== Krt78 (Keratin 78), Mus musculus ==

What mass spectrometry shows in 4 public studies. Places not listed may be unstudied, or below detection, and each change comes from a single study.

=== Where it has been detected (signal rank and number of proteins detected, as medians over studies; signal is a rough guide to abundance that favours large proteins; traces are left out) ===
back skin | rank 270 of 3600 (1 study)
forepaw | rank 320 of 3500 (1 study)
skin | rank 1700 of 2700 (3 studies, 1300 to 2800)

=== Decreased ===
old vs young — back skin of mice — 1.9-fold (n=4)